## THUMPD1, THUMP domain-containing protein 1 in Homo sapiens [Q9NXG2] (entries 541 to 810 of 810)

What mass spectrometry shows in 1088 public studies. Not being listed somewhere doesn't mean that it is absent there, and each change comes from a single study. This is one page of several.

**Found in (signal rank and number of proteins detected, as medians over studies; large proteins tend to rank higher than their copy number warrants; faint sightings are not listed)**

bronchial epithelial cells (Homo sapiens with Severe acute respiratory syndrome-related coronavirus): #2500 of 5400 (1 study)
cholangiocytes: #2900 of 7500 (1 study)
SKOV3-IP1 cells: #2700 of 6300 (1 study)
SF188 cells: #1800 of 2800 (1 study)
Mast97 cells: #3200 of 8700 (1 study)
heart left ventricle: #2800 of 6800 (2 studies, 2400 to 3200)
head and neck squamous cell carcinoma tumor: #3300 of 9200 (1 study)
NCH82 cells: #1700 of 2600 (1 study)
myoblasts (Homo sapiens with Zika virus): #2000 of 3300 (1 study)
peripheral blood leukocytes: #2200 of 4100 (1 study)
dentate gyrus: #2400 of 4900 (1 study)
right atrium: #2500 of 5200 (2 studies, 2400 to 2600)
brain microvascular endothelial cells: #2500 of 5100 (4 studies, 2400 to 3300)
oral squamous cell carcinoma: #2300 of 4600 (1 study)
exocrine pancreas parenchyma: #2700 of 5900 (1 study)
SUIT-2 cells: #1700 of 2500 (1 study)
limbal epithelial stem cells: #2200 of 4100 (1 study)
prostate cancer cells: #3200 of 8400 (2 studies, 2500 to 3900)
HMC3 cells: #3100 of 8100 (2 studies, 1500 to 4800)
N/TERT keratinocytes: #2400 of 4700 (1 study)
microglia: #3000 of 7200 (1 study)
myoblasts: #2000 of 3400 (1 study)
Huh1 cells: #2700 of 5900 (2 studies, 2500 to 2900)
hepatic stellate cells: #2800 of 6400 (1 study)
Huh-7 Lunet cells: #1800 of 2700 (1 study)
OCI cells: #1900 of 2900 (1 study)
endothelial cells: #2300 of 4300 (1 study)
colon organoids: #2100 of 3300 (3 studies, 720 to 2300)
iPSC-derived microglia: #2900 of 6700 (2 studies, 1400 to 4400)
SK-HEP-1 cells: #2200 of 3600 (1 study)
ileum: #2100 of 3500 (1 study)
monocytes (Homo sapiens with Zika virus): #1900 of 2800 (1 study)
SW480 and SW620 cells: #2200 of 3700 (1 study)
pluripotent stem cell-derived neurons: #2300 of 4100 (1 study)
liver sinusoidal endothelial cells: #3000 of 6800 (1 study)
cardiac organoids: #2900 of 6600 (1 study)
WPMY-1 cells: #2000 of 3100 (1 study)
iPSC-derived cardiac cells: #3000 of 6800 (1 study)
iPSC-derived myoblasts: #2700 of 5700 (1 study)
brainstem organoids: #2000 of 3000 (1 study)
JHOC-5 cells: #3000 of 6900 (2 studies, 2900 to 3100)
C3A cells: #2100 of 3400 (1 study)
induced hepatocytes: #2800 of 5900 (1 study)
H4 cells: #2600 of 5100 (1 study)
sonicate fluid: #1900 of 2700 (1 study)
enteroids: #2900 of 6300 (1 study)
prefrontal cortex: #3400 of 8500 (1 study)
KCNR cells: #3400 of 8700 (1 study)
C-28/I2 cells: #2300 of 3800 (1 study)
Huh7 xenograft tumor (Homo sapiens with Mus musculus): #2400 of 4400 (1 study)
left atrium: #2700 of 5300 (1 study)
HFF-1 cells (Homo sapiens with Human betaherpesvirus 5): #2600 of 5100 (1 study)
Huh7 cells (Homo sapiens with MERS coronavirus): #3000 of 6900 (1 study)
paraganglioma: #2200 of 3500 (1 study)
OMM2.3 cells: #2100 of 3300 (1 study)
UM-UC-3 cells: #2700 of 5200 (1 study)
EOL-1 cells: #2800 of 5900 (1 study)
CuFi-5 cells: #2300 of 3700 (1 study)
pancreatic tumor epithelium: #2100 of 3200 (1 study)
iPSC-derived cardiomyocytes: #3000 of 6500 (3 studies, 2500 to 3100)
differentiated neurons: #2100 of 3200 (1 study)
ERα-CALUX cells: #2600 of 4700 (1 study)
intestinal organoid monolayers (Homo sapiens with microbial community): #3000 of 6300 (1 study)
skeletal muscle myotubes: #2100 of 3300 (1 study)
QBI-293 cells: #3100 of 7000 (1 study)
colon submucosa/wall: #2100 of 3000 (1 study)
neuroepithelial stem cells: #2100 of 3200 (1 study)
SK-N-SH cells (Homo sapiens with West Nile virus): #2100 of 3200 (1 study)
COR-L24 cells: #3500 of 8500 (1 study)
OE19 cells: #2200 of 3200 (1 study)
HFF-1 cells: #2600 of 4700 (4 studies, 1000 to 2900)
low-grade serous ovarian cancer cells: #2200 of 3400 (1 study)
bladder cancer cell lines: #2700 of 4900 (1 study)
SK-N-SH cells (Homo sapiens with Japanese encephalitis virus): #2200 of 3200 (1 study)
glioblastoma tumor: #2100 of 3100 (1 study)
A375R cells: #2900 of 5600 (1 study)
NCI-H23 cells: #2800 of 5400 (2 studies, 1400 to 4300)
NCI-H1650 cells: #2200 of 3300 (1 study)
glioblastoma stem cells: #2300 of 3400 (1 study)
femoral artery: #2400 of 3600 (1 study)
dermal lymphatic endothelial cells: #2700 of 4600 (1 study)
monocyte-derived macrophages: #3000 of 5800 (5 studies, 1100 to 3400)
HSC-6 cells: #2200 of 3200 (1 study)
cardiac fibroblasts: #2500 of 3900 (1 study)
mature monocyte-derived dendritic cells (Homo sapiens with human herpesvirus 1): #2400 of 3800 (1 study)
monocyte-derived mature dendritic cells: #2500 of 3900 (1 study)
olfactory mucosa: #2300 of 3300 (1 study)
epidermis of skin equivalent: #2400 of 3700 (1 study)
neutrophils: #2900 of 5000 (1 study)
blood neutrophils: #2500 of 3900 (6 studies, 1500 to 2700)
colon goblet cells: #3400 of 6800 (1 study)
left ventricle: #3200 of 6100 (2 studies, 2700 to 3700)
SK-N-BE(2)-C cells: #2800 of 4700 (1 study)
HSMM-C3 cells: #2600 of 4100 (1 study)
hepatocytes: #3000 of 5100 (3 studies, 2600 to 3500)
DKFZ-BT66 cells: #3100 of 5700 (1 study)
U251 cells: #3400 of 6600 (2 studies, 2800 to 3900)
451Lu cells: #2600 of 4000 (1 study)
monocyte-derived mature dendritic cells (Homo sapiens with Human alphaherpesvirus 2): #2600 of 3800 (1 study)
H1299 cells: #3600 of 7300 (3 studies, 2200 to 3700)
2-cell embryo: #3300 of 6100 (1 study)
hepatocyte spheroids: #2600 of 3700 (1 study)
macrophages: #2600 of 3900 (1 study)
EGI-1 cells: #3200 of 5800 (1 study)
skin organoid epidermis: #3600 of 7100 (1 study)
vertebra: #3200 of 5700 (1 study)
granulosa cells: #2900 of 4600 (1 study)
monocyte-derived mature dendritic cells (Homo sapiens with Human alphaherpesvirus 1): #2700 of 3900 (1 study)
rectal cancer: #2700 of 4000 (1 study)
valve interstitial cells: #3700 of 7600 (1 study)
pancreatic stroma: #3200 of 5300 (1 study)
RH36 cells: #2800 of 4300 (1 study)
skull bone marrow: #2900 of 4300 (1 study)
Burkitt lymphoma tumor: #3100 of 4900 (1 study)
carotid atherosclerotic plaque: #3000 of 4400 (1 study)
soleus muscle: #3400 of 5800 (1 study)
brain: #3200 of 5100 (3 studies, 2800 to 3900)
SK-MEL-239 cells: #3100 of 4700 (1 study)
ES-2 cells: #3200 of 4800 (1 study)
OV81.2 cells: #3900 of 7200 (1 study)
intestinal epithelial cell monolayers: #3400 of 5500 (1 study)
IGROV1 cells: #3300 of 5200 (1 study)
KURAMOCHI cells: #3300 of 5100 (1 study)
pelvis: #3400 of 5400 (1 study)
myocardium: #3600 of 6000 (1 study)
kidney tubules: #3300 of 5000 (1 study)
iPSC-derived macrophages: #4500 of 9100 (1 study)
skull: #3400 of 5100 (1 study)
vertebra bone marrow: #3600 of 5400 (1 study)
pelvis bone marrow: #3800 of 5500 (1 study)

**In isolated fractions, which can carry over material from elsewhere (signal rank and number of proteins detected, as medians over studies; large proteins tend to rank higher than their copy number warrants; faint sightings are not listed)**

LS1034 cells, culture medium: #480 of 5700 (1 study)
aorta, heparin cation exchange peak: #430 of 1900 (1 study)
MEG-01 cells, secretome: #520 of 2300 (1 study)
fibroblasts, cytosol (Homo sapiens with Murine respirovirus): #850 of 5900 (1 study)
K562 cells, NP-40-soluble fraction: #840 of 5400 (1 study)
BLaER1 cells, chromatin: #790 of 4800 (1 study)
fibroblasts, cytosol: #900 of 6100 (1 study)
LoVo cells, culture medium: #540 of 2100 (1 study)
RKO cells, culture medium: #600 of 2200 (1 study)
MIA PaCa-2 cells, soluble fraction: #570 of 2000 (1 study)
SW480 cells, culture medium: #920 of 5100 (1 study)
KM12L4a cells, culture medium: #740 of 2700 (1 study)
HBEC34-KT cells, culture medium: #1000 of 5000 (1 study)
ASC52telo cells, extracellular vesicles: #930 of 3700 (1 study)
lung cancer cell lines, culture medium: #1000 of 4100 (1 study)
U2OS cells, nucleus: #890 of 3100 (1 study)
naive pluripotent stem cells, chromatin: #1200 of 5600 (1 study)
colorectal cancer cell lines, culture medium: #1100 of 4100 (1 study)
Huh7 cells, cytoplasm: #1400 of 5700 (1 study)
pancreatic cancer cell lines, culture medium: #1200 of 4100 (1 study)
engineered vascular tissue, soluble extract: #2100 of 8100 (1 study)

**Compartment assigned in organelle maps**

cytosol: U2OS cells, Flp-In 293 cells, HEK293 cells, SGBS adipocytes, iPSC-CMs, CFBE41o- cells, A549 cells

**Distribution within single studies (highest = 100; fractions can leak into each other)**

SD-1 cells 100, KG-1a cells 94, SET-2 cells 93, PLB-985 cells 83, down to Kasumi-1 cells 25
A375 cells 100, RPMI-7951 cells 68, SK-MEL-3 cells 67, G-361 cells 61, down to SH-4 cells 47
COG-LL-394h cells 100, COG-LL-355h cells 93, DND-41 cells 93, MHH-CALL-4 cells 90, down to 697 cells 48
SU.86.86 cells 100, KYSE-270 cells 70, TT cells 55, COR-L24 cells 37
embryonic stem cells 100, 2102Ep cells 98, foreskin fibroblasts 32
NUGC cells 100, HFE cells 87, MKN cells 32
stromal vascular fraction 100, white adipose tissue 52, adipocytes 33
HepG2 cells 100, Hep3B cells 61, SNU-387 cells 54, HLF cells 50, down to Huh7 cells 20
AsPC-1 cells 100, SW1990 cells 77, HPAC cells 72, Panc 10.05 cells 66, down to MIA PaCa-2 cells 55
fractions of neural stem cells: cytosol 100, whole 85, nucleus 20
K562 cells 100, MOLM-16 cells 83, NOMO-1 cells 47
MCF10A cells 100, BT-549 cells 55, MDA-MB-231 cells 43

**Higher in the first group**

BRAF-inhibitor-resistant human A375R melanoma cells selected with PLX4032 | CR-1-31-B (10 nM, 36 h) vs DMSO | 1.6× (n=4)
human A549 lung carcinoma cells (lysate) | actinomycin D + nutlin-3a vs untreated | 2.2× (n=3)
brain tissue from human donors | c9+FTLD-TDP vs healthy control | 1.6× (n=10)
surgically resected breast tissue from patients with triple-negative breast cancer | triple-negative breast tumor vs matched adjacent non-tumor tissue | 1.9× (n=9)
human Calu-3 cells | SARS-CoV-2 infection (24 h) vs mock | 1.4× (n=3)
human CRL-1620 brain cancer cells | Plasmax vs DMEM culture medium | quantified only in Plasmax (n=3)
human HAP1 cells | IFNα2a vs untreated, in USP18 knockout | 2.2× (n=3)
hepatic progenitor cells (day 9 of differentiation) derived from human embryonic stem cells | HNF4A DNA-binding domain deletion vs wild type, at day 9 | 1.6× (n=4)
immature hepatocytes (day 16 of differentiation) derived from human embryonic stem cells | HNF4A DNA-binding domain deletion vs wild type, at day 16 | 1.6× (n=4)
human induced pluripotent stem cells 201B7 vs human dermal fibroblasts HDF1388 in culture | iPSC 201B7 vs parental dermal fibroblasts | 2.2× (n=3)
human Ff-I01 iPSCs differentiated into hepatocyte-like cells in 2D culture | day 4 of differentiation vs day 0 iPSCs | 1.6× (n=2)
human LNCaP prostate cancer cells vs human RWPE-1 benign prostate epithelial cells | LNCaP prostate cancer cells vs benign RWPE-1 cells, both in MEM | 2.4× (n=3)
human MD55A3 melanoma cells | IFNγ (250 U/ml, 48 h) vs untreated | 2.3× (n=2)
extracellular vesicles secreted by human MOLM-14 acute myeloid leukemia cells | 100 nM crenolanib vs DMSO control | 1.4× (n=3)
human PaTu-8902 pancreatic cancer cells | 5 uM brequinar (7 days) vs DMSO | 2.1× (n=3)
primary human retinal endothelial cells | miR-143 mimic vs scrambled control miRNA | 1.8× (n=4)
human SH-SY5Y neuroblastoma cells | differentiated vs undifferentiated, wild type | 1.5× (n=3)
post-mortem middle temporal lobe grey matter from human donors | early-onset Alzheimer's disease vs age-matched cognitively unimpaired younger controls | 1.6× (n=11)
human WERI-RB1 retinoblastoma cells | etoposide-resistant WERI-ETOR vs parental WERI-RB1 | 2× (n=5)

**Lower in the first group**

primary B cells isolated from human peripheral blood and cultured | EBV infection (2 days) vs uninfected | 1.5× (n=3)
primary B cells isolated from human peripheral blood and cultured | EBV infection (4 days) vs uninfected | 2× (n=3)
primary B cells isolated from human peripheral blood and cultured | EBV infection (7 days) vs uninfected | 2.2× (n=3)
primary B cells isolated from human peripheral blood and cultured | EBV infection (14 days) vs uninfected | 2.2× (n=3)
primary B cells isolated from human peripheral blood and cultured | EBV infection (28 days) vs uninfected | 2.2× (n=3)
human bone marrow-derived mesenchymal stromal cells expanded in culture | adipogenic differentiation (14 days) vs undifferentiated | 4.3× (n=5)
human BT-549 breast cancer cells vs human MCF-10A breast epithelial cells | BT-549 triple-negative breast cancer cells vs non-tumorigenic MCF-10A cells | 1.7× (n=9)
primary chronic lymphocytic leukemia B cells from peripheral blood of patients, cultured ex vivo | 96 h after BCR stimulation vs before stimulation | 1.6× (n=6)
cultured human cancer cells carrying mutant p53 R273H | p53 and p62 double knockdown vs control shRNA | 1.5× (n=2)
human neocortex-derived neuroepithelial stem cell cultures | 90 days of differentiation vs undifferentiated stem cells | 1.9× (n=3)
human DU145 prostate cancer cells | menadione vs untreated | 1.5× (n=4)
human induced pluripotent stem cells undergoing hepatogenic differentiation | day 20 of HC3X differentiation vs day 0 undifferentiated | 2× (n=4)
3D spheroids of primary human hepatocytes | serum-free substitute vs fetal bovine serum at seeding, 3 weeks culture | 1.7× (n=4)
human HMC3 microglial cells | narciclasine (24 h) vs DMSO | 1.6× (n=3)
human HMC3 microglial cells | Torin2 (24 h) vs DMSO | 1.5× (n=3)
human hTERT RPE-1 retinal pigment epithelial cells | ionizing radiation-induced senescence vs proliferating cells | 1.6× (n=4)
human hiPSC-derived Ngn2-induced neurons vs human hiPSCs | Ngn2-induced neurons (18 days) vs hiPSCs | 2.5× (n=2)
day-12 induced neurons derived from human H9 embryonic stem cells | ATG12 knockout vs wild type | 1.3× (n=3)
human iPSC-derived NGN2-induced glial-free excitatory neurons (igNeurons) differentiated from iPSCs | 9 days of differentiation vs undifferentiated iPSCs | 1.7× (n=3)
human iPSC-derived NGN2-induced glial-free excitatory neurons (igNeurons) differentiated from iPSCs | day 40 neurons vs undifferentiated iPSCs | 4.5× (n=3)
human iPSC-derived cardiomyocytes | day 60 vs day 5 of maturation, cTnC D65A mutant | 15× (n=3)
human induced pluripotent stem cells differentiated into keratinocytes in culture | day 17 of differentiation vs day 0 | 1.9× (n=5)
human KOLF2.1J iPSCs differentiated into neurons in culture | day 7 of neuronal differentiation vs undifferentiated iPSCs | 1.5× (n=5)
human KOLF2.1J iPSCs differentiated into neurons in culture | day 14 of neuronal differentiation vs undifferentiated iPSCs | 1.7× (n=5)
human KOLF2.1J iPSCs differentiated into neurons in culture | day 21 of neuronal differentiation vs undifferentiated iPSCs | 2.1× (n=5)
human KOLF2.1J iPSCs differentiated into neurons in culture | day 28 of neuronal differentiation vs undifferentiated iPSCs | 1.7× (n=5)
human NGN3-inducible iPSC-derived neurons (NGN3m line) differentiated in culture | day 5 vs day 0 of doxycycline-induced NGN3 differentiation | 2× (n=3)
human NGN3-inducible iPSC-derived neurons (NGN3m line) differentiated in culture | day 5 vs day 3 of doxycycline-induced NGN3 differentiation | 1.8× (n=3)
human Ff-I01 iPSCs differentiated into hepatocyte-like cells in 2D culture | day 11 of differentiation vs day 0 iPSCs | 1.5× (n=3)
human Ff-I01 iPSCs differentiated into hepatocyte-like cells in 2D culture | day 13 of differentiation vs day 0 iPSCs | 2.1× (n=3)
human Ff-I01 iPSCs differentiated into hepatocyte-like cells in 2D culture | day 17 of differentiation vs day 0 iPSCs | 5× (n=2)
human Ff-I01 iPSCs differentiated into hepatocyte-like cells in 2D culture | day 21 of differentiation vs day 0 iPSCs | 2.7× (n=3)
human K562 chronic myeloid leukemia cells and their imatinib-resistant derivative ImR | imatinib-resistant ImR vs parental K562, both drug-free | 1.7× (n=4)
airway cells laser-microdissected from human lung tissue sections | fibrotic honeycomb airways vs non-fibrotic control airways | 1.9× (n=6)
human MDA-MB-231 breast cancer cells | palbociclib (7 days) vs DMSO, in serum-containing medium | 1.6× (n=2)
human MDA-MB-231 breast cancer cells | palbociclib (7 days) vs DMSO, serum-free medium for the last 24 h | 1.4× (n=3)
human MDA-MB-231 breast cancer cells vs human MCF-10A breast epithelial cells | MDA-MB-231 triple-negative breast cancer cells vs non-tumorigenic MCF-10A cells | 2.2× (n=9)
human MDA-MB-435 cells | CPYPP (10 µM, 24 h) vs untreated | 2× (n=2)
neural progenitor cells differentiated from human induced pluripotent stem cells vs human induced pluripotent stem cells | neural progenitor cells vs pluripotent stem cells | 1.9× (n=6)
human ReNcell neural stem cells differentiated into neurons | day 18 vs day 0 of neuronal induction, 2D culture | 1.7× (n=2)
human ReNcell neural stem cells differentiated into neurons | day 8 vs day 0 of neuronal induction, 3D culture | 1.8× (n=2)
human ReNcell neural stem cells differentiated into neurons | day 18 vs day 0 of neuronal induction, 3D culture | 2.3× (n=2)
sonicate fluid from arthroplasty components removed at revision surgery from people | periprosthetic joint infection vs non-infectious arthroplasty failure | 1.7× (n=24)

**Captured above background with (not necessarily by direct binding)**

RIME pull-downs from human 42D enzalutamide-resistant prostate cancer cells | ARNTL pull-down vs IgG, enzalutamide-resistant 42D cells | 3.6× (n=4)
RNA pull-downs from nuclear extract of human cultured cells | modified AMANZI A RNA pull-down vs sense control RNA pull-down | quantified only in AMANZI A modified (n=3)
streptavidin BioID pull-downs from human HEK293 T-REx Flp-In cells | BirA*-METTL16 (N-terminal) pull-down vs NLS-BirA* | 3.4× (n=3)
anti-V5 pull-downs from native lysates of human HEK293 cells transfected with EGFP or FIH-V5 | FIH-V5 pull-down vs EGFP control, native lysis | quantified only in FIH-V5 bait (n=4)
pull-downs with recombinant AMP-Rlig1 from lysates of human HEK293 Rlig1-knockout cells vs pull-downs with beads alone from lysates of human HEK293 Rlig1-knockout cells | AMP-Rlig1 pull-down vs bead control, unstressed cells | 8.8× (n=3)
pull-downs with recombinant K57A-Rlig1 from lysates of human HEK293 Rlig1-knockout cells vs pull-downs with beads alone from lysates of human HEK293 Rlig1-knockout cells | K57A-Rlig1 pull-down vs bead control, unstressed cells | 15× (n=3)
Strep affinity pull-downs from human HEK293T cells | TwinStrep-AMPK alpha1 pull-down vs vector control pull-down | quantified only in AMPK alpha1 bait (n=3)
ChIP pull-downs of crosslinked chromatin from human Jurkat cells | MYB ChIP vs IgG ChIP, both DMSO-treated | 4.1× (n=4)
StcE E447D mucin pull-downs from human K562 leukemia cell lysate vs human K562 leukemia cell lysate | StcE E447D pull-down vs unenriched lysate | 7.5× (n=3)
RIME pull-downs from human LNCaP prostate cancer cells | ARNTL pull-down vs IgG, cells in FBS | 2.9× (n=4)
RIME pull-downs from human LNCaP prostate cancer cells | ARNTL pull-down vs IgG, cells treated with enzalutamide for 48 h | 2.4× (n=4)
RIME pull-downs from human MCF-7 cells | TRIM24 pull-down vs IgG | quantified only in MCF-7 TRIM24 (n=4)

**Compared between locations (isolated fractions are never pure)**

Homo sapiens | embryonal carcinoma cells vs foreskin fibroblasts | 3.2× higher (n=3)
Homo sapiens | primary adipocytes vs stromal vascular fraction | 2.7× lower (n=7)
guanidine-HCl extracts of thoracic aortic aneurysm tissue from patients | heparin cation exchange peak vs protein extract | 12× higher (n=4)
Homo sapiens CD4+ T cells | nucleus vs cytosol, resting cells | 3.3× lower (n=3)
Homo sapiens CD4+ T cells | membrane/organelle fraction vs cytosol, resting cells | 1.5× lower (n=3)
Homo sapiens | CD8+ T cells vs B cells | 1.8× higher (n=4)
cortical brain tissue of healthy adult humans | isolated cerebral vessels vs bulk cortical tissue | 3.6× lower (n=4)
conditioned medium of human DiFi colorectal cancer cells | supermeres vs extracellular vesicle pellet, 2D culture | quantified only in Supermere 2D (n=3)
Homo sapiens | embryonic stem cells vs foreskin fibroblasts | 3.1× higher (n=3)
Homo sapiens | foreskin fibroblasts vs HS980 embryonic stem cells | 1.4× lower (n=3)
Homo sapiens HEK293F cells | nuclear fraction vs cytoplasmic fraction | 2.3× lower (n=4)
Homo sapiens | HepG2 cells vs PH5CH hepatocytes | 2.1× higher (n=3)
Homo sapiens | Huh-7 Lunet hepatoma cells vs HEK293 cells | 1.7× lower (n=4)
Homo sapiens | monocytes vs CD8+ T cells | 12× lower (n=4)
human neural stem cells | nucleus vs whole cell input | 4× lower (n=4)
human neural stem cells | nucleus vs cytosol | 4.8× lower (n=4)
Homo sapiens | SCC-25 cells vs HSC-6 cells | 2.6× higher (n=3)

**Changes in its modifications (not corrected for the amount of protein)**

S119 phosphorylation (Q9NXG2): human cardiac myocytes (HCM) in culture | 10% serum (10 min) vs untreated | 2.3× higher (n=4)
S119 phosphorylation (Q9NXG2): human retinal pigment epithelial cells | USP7 inhibitor (2 h) vs untreated | 1.5× higher (n=3)
S119 phosphorylation (Q9NXG2): human retinal pigment epithelial cells | USP7 inhibitor (4 h) vs untreated | 1.7× higher (n=2)
S119 phosphorylation (Q9NXG2): human skin-derived mast cells cultured from skin | SCF (30 min) vs untreated | quantified only in SCF 30 min (n=3)
S119 phosphorylation (Q9NXG2): human skin-derived mast cells cultured from foreskin tissue | SCF (30 min) vs untreated | quantified only in SCF 30 min (n=3)
S86 phosphorylation (Q9NXG2): washed blood platelets from healthy adult volunteers | CRP-XL (10 µg/ml, 5 min) vs resting | 1.3× lower (n=5)
S86 phosphorylation (Q9NXG2): human skin-derived mast cells cultured from skin | SCF (30 min) vs untreated | 1.8× lower (n=3)
S86 phosphorylation (Q9NXG2): human skin-derived mast cells cultured from foreskin tissue | SCF (30 min) vs untreated | 1.8× lower (n=3)
S86 and/or S88 phosphorylation (Q9NXG2): human retinal pigment epithelial cells | okadaic acid vs untreated | 1.3× lower (n=3)
S86 and/or S88 phosphorylation (Q9NXG2): human skin-derived mast cells cultured from skin | SCF (8 min) vs untreated | 3.3× higher (n=3)
S88 phosphorylation (Q9NXG2): human skin-derived mast cells cultured from skin | SCF (30 min) vs untreated | 1.8× lower (n=3)
S88 phosphorylation (Q9NXG2): human skin-derived mast cells cultured from foreskin tissue | SCF (30 min) vs untreated | 1.8× lower (n=3)
S88 phosphorylation (Q9NXG2): human SW837 colorectal cancer cells | MRTX1257 (24 h) vs DMSO | 2.2× higher (n=4)
S88 phosphorylation (Q9NXG2): human SW837 colorectal cancer cells | MRTX1257 (72 h) vs DMSO | 3× higher (n=4)